**Rpl9 Large ribosomal subunit protein uL6, Mus musculus (entries 1 to 270 of 541)**

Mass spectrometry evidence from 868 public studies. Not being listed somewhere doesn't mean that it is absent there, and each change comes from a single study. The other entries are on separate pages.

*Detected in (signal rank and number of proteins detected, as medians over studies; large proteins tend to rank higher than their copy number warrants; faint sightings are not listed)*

• Pfa1 cells | rank 39 of 4100 (1 study)
• IMG microglial cells | rank 110 of 7700 (2 studies, 92 to 120)
• cortical neurons (Mus musculus with West Nile virus) | rank 92 of 4800 (1 study)
• pluripotent stem cells | rank 120 of 7000 (1 study)
• T-cell blasts | rank 92 of 4100 (1 study)
• hematopoietic progenitor cells | rank 120 of 6600 (1 study)
• tenocytes | rank 130 of 6200 (1 study)
• E0771 cells | rank 130 of 6000 (1 study)
• BMA3.1A7 cells | rank 130 of 5500 (1 study)
• gastruloids | rank 130 of 5000 (1 study)
• neuroblastoma tumor | rank 160 of 8200 (2 studies, 140 to 180)
• J774A.1 cells | rank 100 of 3200 (2 studies, 43 to 160)
• lung adenocarcinoma cells | rank 140 of 5500 (1 study)
• activated T cells | rank 93 of 2300 (1 study)
• LSK hematopoietic stem and progenitor cells | rank 77 of 1500 (1 study)
• head | rank 150 of 5800 (1 study)
• γδT17 cells | rank 170 of 6100 (1 study)
• iKras PDAC cells | rank 160 of 5100 (1 study)
• 3T3-L1 adipocytes | rank 120 of 3000 (1 study)
• reticulocytes | rank 100 of 2000 (1 study)
• somites | rank 200 of 7500 (1 study)
• anterior presomitic mesoderm | rank 200 of 7500 (1 study)
• dorsal root ganglion | rank 210 of 7900 (3 studies, 200 to 610)
• cardiac outflow tract | rank 190 of 6200 (1 study)
• MutuDC cells | rank 200 of 6400 (1 study)
• intestinal crypt (Paneth cell-enriched) | rank 77 of 1000 (1 study)
• neural stem cells | rank 160 of 4000 (3 studies, 140 to 570)
• C2C12 cells | rank 210 of 7200 (1 study)
• pancreatic epithelial cells | rank 180 of 5400 (1 study)
• splenic red pulp macrophages | rank 200 of 6400 (1 study)
• BV-2 cells | rank 200 of 6000 (5 studies, 160 to 410)
• paw skin | rank 210 of 6900 (2 studies, 170 to 260)
• cecal submucosal edema | rank 120 of 2100 (1 study)
• CD8+ T cells | rank 210 of 6500 (15 studies, middle half 160 to 340)
• cytotoxic T cells | rank 220 of 6600 (5 studies, 100 to 260)
• retinal progenitor cells | rank 190 of 4700 (1 study)
• pancreas | rank 170 of 4000 (2 studies, 160 to 180)
• Hepa 1-6 cells | rank 220 of 6100 (2 studies, 130 to 310)
• embryonic stem cells | rank 200 of 4900 (26 studies, middle half 110 to 210)
• stomach | rank 250 of 7700 (3 studies, 230 to 540)
• activated B cells | rank 250 of 7800 (2 studies, 100 to 390)
• thymus | rank 250 of 7800 (3 studies, 220 to 290)
• C2C12 myoblasts | rank 120 of 1700 (1 study)
• forebrain excitatory neurons | rank 200 of 4700 (1 study)
• granulosa cells | rank 160 of 3200 (1 study)
• Ba/F3 cells | rank 210 of 4900 (3 studies, 120 to 320)
• large intestine | rank 260 of 7300 (1 study)
• immortalized macrophages | rank 180 of 3400 (2 studies, 120 to 240)
• posterior presomitic mesoderm | rank 260 of 7400 (1 study)
• blood progenitor cells | rank 280 of 8300 (1 study)
• Paneth cells (Mus musculus with Salmonella enterica) | rank 210 of 4600 (1 study)
• embryonic fibroblasts | rank 220 of 4800 (26 studies, middle half 160 to 360)
• C2C12 myotubes | rank 190 of 3700 (4 studies, 160 to 330)
• peritoneal macrophages | rank 260 of 6800 (1 study)
• MEF cells | rank 230 of 5100 (1 study)
• small cell lung cancer cells | rank 250 of 5700 (1 study)
• Hoxb8-derived macrophages | rank 220 of 4300 (1 study)
• Paneth cells | rank 230 of 4600 (1 study)
• pancreatic cancer cells | rank 290 of 7100 (1 study)
• preCFU-E bone marrow progenitors | rank 230 of 4400 (1 study)
• AML12 cells | rank 260 of 5600 (2 studies)
• B16-F10 cells | rank 300 of 7400 (1 study)
• T cells | rank 250 of 5100 (4 studies, 170 to 1400)
• small intestine | rank 280 of 6000 (2 studies, 110 to 460)
• Neuro-2a cells | rank 270 of 5200 (4 studies, 180 to 560)
• RAW264.7 cells | rank 230 of 3800 (6 studies, 39 to 320)
• blastocyst | rank 240 of 4200 (5 studies, 210 to 920)
• embryo head | rank 330 of 7400 (1 study)
• CLU177 cells | rank 250 of 4100 (1 study)
• kidney medullary cells | rank 250 of 4200 (1 study)
• spinal cord macrophages | rank 360 of 8400 (1 study)
• cancer-associated fibroblasts | rank 300 of 5500 (1 study)
• immortalized bone marrow-derived macrophages | rank 270 of 4400 (5 studies, 160 to 400)
• cultured microglia | rank 340 of 7000 (1 study)
• alveolar macrophages | rank 260 of 4000 (1 study)
• leukemia stem cells | rank 320 of 6100 (2 studies, 160 to 490)
• Y1 cells | rank 240 of 3400 (1 study)
• skin | rank 210 of 2600 (3 studies, 160 to 280)
• Pfa1 embryonic fibroblasts | rank 190 of 1900 (1 study)
• CT26 cells | rank 200 of 2100 (1 study)
• muscle stem cells | rank 340 of 5900 (2 studies, 240 to 440)
• GT1-7 cells | rank 270 of 3700 (1 study)
• preMegE bone marrow progenitors | rank 290 of 4200 (1 study)
• MPC3 cells | rank 230 of 2500 (1 study)
• CD4+ T cells | rank 350 of 6100 (9 studies, middle half 340 to 890)
• hepatoma cells | rank 440 of 8600 (1 study)
• RAW264.7 cells (Mus musculus with Streptococcus suis) | rank 250 of 2800 (1 study)
• LM3 cells | rank 360 of 5800 (1 study)
• spleen | rank 380 of 6300 (12 studies, middle half 240 to 460)
• AML cells | rank 360 of 5600 (1 study)
• bone marrow stromal cells | rank 140 of 800 (1 study)
• ML-1 cells | rank 410 of 7000 (1 study)
• spermatogonia | rank 380 of 5900 (2 studies, 280 to 470)
• marginal zone B cells | rank 340 of 4900 (1 study)
• forepaw | rank 290 of 3500 (1 study)
• splenic marginal zone B cells | rank 340 of 4900 (1 study)
• submandibular gland | rank 310 of 3900 (1 study)
• bone marrow | rank 260 of 2600 (5 studies, 180 to 660)
• inhibitory forebrain neurons | rank 310 of 3800 (1 study)
• NIH-3T3 cells | rank 330 of 4100 (10 studies, middle half 190 to 600)
• Hoxb8 progenitor cells | rank 350 of 4800 (1 study)
• lymph node fibroblastic reticular cells | rank 270 of 2800 (1 study)
• hippocampal neurons | rank 440 of 7300 (2 studies, 370 to 500)
• back skin | rank 310 of 3600 (1 study)
• glomerular endothelial cells | rank 330 of 4000 (1 study)
• intestinal organoids | rank 360 of 4600 (3 studies, 220 to 470)
• primary myoblasts | rank 380 of 5000 (2 studies, 340 to 410)
• fibroblasts | rank 420 of 6400 (2 studies, 300 to 550)
• prostate | rank 300 of 3100 (2 studies, 270 to 320)
• calvarial osteoblasts | rank 380 of 4800 (1 study)
• J774A.1 cells (Mus musculus with Mycobacterium smegmatis) | rank 110 of 430 (1 study)
• natural killer cells | rank 370 of 4600 (1 study)
• fetal liver HSPCs | rank 330 of 3800 (1 study)
• neural progenitor cells | rank 270 of 2400 (3 studies, 230 to 290)
• bone marrow-derived macrophages (Mus musculus with Mycobacterium avium) | rank 250 of 2100 (1 study)
• liver-recruited macrophages | rank 380 of 4600 (1 study)
• mesangial cells | rank 330 of 3500 (1 study)
• Th2 cells | rank 480 of 7200 (2 studies, 390 to 560)
• lens | rank 320 of 3100 (2 studies, 310 to 320)
• intestinal epithelial cells | rank 490 of 7300 (1 study)
• hippocampal CA pyramidal cell layer | rank 350 of 3800 (1 study)
• cardiac endothelial cells | rank 270 of 2100 (1 study)
• Hoxb8-derived neutrophils | rank 370 of 3900 (1 study)
• pre-B cells | rank 320 of 3000 (2 studies, 220 to 430)
• peritoneal exudate cells | rank 410 of 4700 (1 study)
• distal colon | rank 460 of 6000 (1 study)
• calvaria | rank 400 of 4600 (1 study)
• podocytes | rank 360 of 3500 (1 study)
• colon epithelium (Mus musculus with Citrobacter rodentium) | rank 480 of 6300 (1 study)
• cortical thymic epithelial cells | rank 330 of 2900 (1 study)
• cortical GFP-negative cells | rank 380 of 3900 (2 studies, 260 to 500)
• cortical neurons | rank 430 of 4900 (9 studies, middle half 220 to 530)
• MIN6 cells | rank 460 of 5600 (2 studies, 450 to 480)
• bone marrow-derived macrophages | rank 380 of 3600 (13 studies, middle half 310 to 920)
• embryonic cerebral cortex | rank 500 of 6200 (2 studies, 410 to 600)
• kidney glomerulus | rank 600 of 8800 (1 study)
• thoracic aorta | rank 580 of 7900 (1 study)
• proximal colon | rank 500 of 5900 (1 study)
• activated splenocytes | rank 460 of 5000 (1 study)
• microglia | rank 490 of 5600 (10 studies, middle half 360 to 610)
• cortical cultures | rank 430 of 4200 (1 study)
• pancreatic islets | rank 510 of 5700 (6 studies, 220 to 1400)
• mammary tumor cells | rank 350 of 2800 (2 studies, 290 to 410)
• spleen B cells | rank 520 of 5900 (2 studies, 490 to 540)
• Hoxb8-FL cells | rank 340 of 2600 (1 study)
• pericytes | rank 480 of 5000 (1 study)
• mIMCD-3 cells | rank 480 of 5100 (2 studies, 270 to 700)
• colon epithelial cells | rank 470 of 4700 (5 studies, 330 to 980)
• tail tendon | rank 330 of 2300 (1 study)
• intestinal crypts | rank 430 of 3800 (2 studies, 410 to 440)
• neocortex | rank 500 of 5100 (1 study)
• ovary | rank 580 of 6900 (2 studies, 280 to 880)
• dentate gyrus granule cell layer | rank 430 of 3700 (1 study)
• bone marrow-derived dendritic cells | rank 380 of 2900 (2 studies, 280 to 490)
• TtT/GF cells | rank 320 of 2000 (1 study)
• subcutaneous white adipose tissue | rank 570 of 6100 (3 studies, 570 to 1500)
• mast cells | rank 600 of 6600 (1 study)
• naive CD8+ T cells | rank 510 of 4700 (2 studies, 200 to 820)
• colon | rank 430 of 3300 (12 studies, middle half 400 to 500)
• preosteoclasts | rank 550 of 5600 (1 study)
• spermatocytes | rank 620 of 7000 (1 study)
• gonadal adipose tissue | rank 600 of 6400 (1 study)
• cornea (Mus musculus with Homo sapiens) | rank 220 of 830 (1 study)
• bone marrow pro/pre-B cells | rank 490 of 4200 (1 study)
• neural retina | rank 610 of 6200 (2 studies, 470 to 750)
• testis | rank 590 of 5900 (7 studies, 260 to 1600)
• splenic CD4+ T cells | rank 320 of 1700 (1 study)
• cortical cultures (Mus musculus with Human alphaherpesvirus 1) | rank 500 of 4100 (1 study)
• gonadal white adipocytes | rank 690 of 7600 (1 study)
• kidney tubules | rank 630 of 6100 (2 studies, 620 to 650)
• peritoneal mast cells | rank 560 of 4700 (1 study)
• colon crypt stem cells | rank 330 of 1600 (1 study)
• primary hepatocytes | rank 590 of 4900 (2 studies, 380 to 800)
• pancreatic cancer organoids | rank 600 of 5100 (1 study)
• lacrimal gland | rank 320 of 1500 (1 study)
• forearm bone | rank 670 of 6400 (1 study)
• liver | rank 570 of 4500 (93 studies, middle half 430 to 830)
• lung fibroblasts | rank 720 of 7100 (1 study)
• bEnd.3 cells | rank 630 of 5300 (2 studies, 580 to 680)
• spinal cord stem cell cultures | rank 610 of 4900 (1 study)
• N9 microglia | rank 690 of 6300 (1 study)
• lung tumor-derived cells | rank 380 of 1800 (1 study)
• jejunum | rank 590 of 4500 (4 studies, 550 to 640)
• glomeruli | rank 880 of 9700 (1 study)
• gastric epithelial cells | rank 590 of 4400 (1 study)
• colon absorptive progenitor cells | rank 360 of 1600 (1 study)
• skin fibroblasts | rank 660 of 5400 (1 study)
• embryo | rank 660 of 5400 (2 studies, 170 to 1200)
• reprogrammed hepatocytes | rank 560 of 3800 (1 study)
• liver sinusoidal endothelial cells | rank 730 of 6500 (1 study)
• induced regulatory T cells | rank 560 of 3800 (1 study)
• dentate gyrus | rank 560 of 3800 (2 studies, 540 to 580)
• sublingual gland | rank 570 of 3900 (1 study)
• left atrium | rank 670 of 5300 (2 studies, 520 to 810)
• round spermatids | rank 720 of 6100 (2 studies, 680 to 760)
• cecum | rank 600 of 4200 (1 study)
• Purkinje cells | rank 480 of 2600 (1 study)
• monocytic MDSCs | rank 400 of 1900 (1 study)
• colon secretory progenitor cells | rank 320 of 1100 (1 study)
• lens fiber cells | rank 450 of 2300 (1 study)
• intestine | rank 740 of 6000 (4 studies, 320 to 960)
• lung | rank 690 of 5400 (20 studies, middle half 500 to 1100)
• bone marrow-derived dendritic cells (Mus musculus with Murine coronavirus) | rank 480 of 2600 (1 study)
• nucleus pulposus | rank 620 of 4300 (1 study)
• femur | rank 760 of 6200 (1 study)
• intestinal villus | rank 310 of 1000 (1 study)
• glomerulus | rank 630 of 4200 (5 studies, 120 to 1600)
• brainstem | rank 690 of 5000 (2 studies, 350 to 1000)
• hepatocytes | rank 620 of 3900 (5 studies, 150 to 860)
• macrophages | rank 750 of 5500 (2 studies, 390 to 1100)
• pelvis | rank 800 of 6100 (1 study)
• brain endothelial cells | rank 670 of 4300 (5 studies, 520 to 1100)
• abscess interface (Mus musculus with Staphylococcus aureus) | rank 480 of 2200 (1 study)
• EpH4 cells | rank 440 of 1800 (1 study)
• blood basophils | rank 630 of 3700 (1 study)
• lung tumor | rank 740 of 5000 (2 studies, 670 to 810)
• cardiomyocytes | rank 780 of 5500 (3 studies, 750 to 810)
• lineage-negative bone marrow cells | rank 670 of 4000 (1 study)
• RIL-175 cells | rank 460 of 1900 (1 study)
• lymph node T cells | rank 890 of 7000 (1 study)
• B16 cells | rank 800 of 5600 (1 study)
• muscle satellite cells | rank 550 of 2700 (1 study)
• hepatocellular carcinoma tumor | rank 360 of 1100 (1 study)
• osteoclasts | rank 630 of 3400 (1 study)
• B cells | rank 840 of 6000 (3 studies, 290 to 960)
• mini-oocytes | rank 850 of 6000 (1 study)
• colon tuft cells | rank 310 of 830 (1 study)
• LLC cells | rank 810 of 5500 (1 study)
• midbrain | rank 780 of 5100 (1 study)
• colon enterocytes | rank 430 of 1500 (1 study)
• brown adipose tissue | rank 740 of 4300 (11 studies, middle half 510 to 880)
• kidney | rank 780 of 4800 (26 studies, middle half 600 to 890)
• dorsal root ganglion macrophages | rank 480 of 1900 (1 study)
• spinal cord neural stem cells | rank 820 of 5400 (1 study)
• bone marrow monocytes | rank 730 of 4100 (1 study)
• hematopoietic stem cells | rank 450 of 1500 (3 studies, 340 to 640)
• small intestine epithelium | rank 740 of 4200 (2 studies, 580 to 910)
• triceps brachii muscle | rank 510 of 2000 (1 study)
• cortical astrocytes | rank 720 of 3900 (2 studies, 220 to 1200)
• NSC-34 cells | rank 930 of 6300 (1 study)
• right atrium | rank 870 of 5500 (2 studies, 540 to 1200)
• hippocampal slice culture | rank 490 of 1800 (1 study)
• sciatic nerve | rank 870 of 5500 (6 studies, 510 to 1900)
• small mesenteric artery | rank 390 of 1100 (1 study)
• skeletal muscle | rank 710 of 3600 (13 studies, middle half 600 to 940)
• embryonic heart ventricle | rank 270 of 500 (1 study)
• cornea | rank 380 of 1000 (2 studies, 210 to 550)
• spleen T cells | rank 710 of 3300 (1 study)
• morula | rank 610 of 2400 (4 studies, 300 to 930)
• kidney cortex | rank 520 of 1700 (2 studies, 450 to 580)
• intestinal smooth muscle | rank 390 of 960 (1 study)
• CGR8 cells | rank 970 of 6000 (1 study)
• intestinal juice | rank 240 of 360 (1 study)
• ileum | rank 500 of 1600 (3 studies, 320 to 580)
• intestinal dendritic cells | rank 310 of 580 (1 study)
• 8-cell embryo | rank 630 of 2400 (3 studies, 350 to 930)
• liver endothelial cells | rank 820 of 4100 (1 study)
• blood myeloid cells | rank 1000 of 6000 (1 study)
• mixed forebrain culture | rank 750 of 3300 (1 study)
• muscle | rank 770 of 3500 (1 study)
• superior mesenteric artery | rank 650 of 2400 (1 study)
• skeletal muscle fibers | rank 530 of 1700 (2 studies, 330 to 730)
• aorta | rank 880 of 4400 (3 studies, 670 to 950)
• right ventricle | rank 930 of 4900 (3 studies, 440 to 980)
• diaphragm | rank 1100 of 6100 (1 study)
• spinal cord | rank 770 of 3300 (5 studies, 370 to 1200)
• pulmonary artery smooth muscle cells | rank 640 of 2200 (1 study)
• cortical projection neurons | rank 520 of 1400 (1 study)
• full-grown oocytes | rank 780 of 3200 (2 studies, 720 to 830)
• kidney abscess (Mus musculus with Staphylococcus aureus) | rank 630 of 2100 (1 study)